# Compounds identified in methanol extracts of wild-type Streptomyces clavuligerus grown on agar

Wild-type Streptomyces clavuligerus ATCC 27064, the industrial source of the beta-lactamase inhibitor clavulanic acid, was grown for a week on solid agar media. Some of these media contain complex ingredients such as soy or yeast extract. Whole cultures were extracted with methanol and analysed by liquid chromatography–tandem mass spectrometry. Compounds were named by matching fragment spectra to reference libraries.

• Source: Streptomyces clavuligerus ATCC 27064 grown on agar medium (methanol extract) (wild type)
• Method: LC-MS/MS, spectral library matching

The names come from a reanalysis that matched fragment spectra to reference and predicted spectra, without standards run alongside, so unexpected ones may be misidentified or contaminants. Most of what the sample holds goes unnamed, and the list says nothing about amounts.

• 5-Hydroxyectoine
• Deferrioxamine E
• Histidinol
• Trp-Phe
• Tyrosyl-proline
• Val-Tyr

Desferrioxamine E is a hydroxamate siderophore typical of streptomycetes, and 5-hydroxyectoine is a compatible solute that many actinobacteria make to withstand osmotic stress. Histidinol is an intermediate of histidine biosynthesis. The short peptides could come from the bacterium's own protein turnover, but they could also be carried over from the protein hydrolysates in complex media.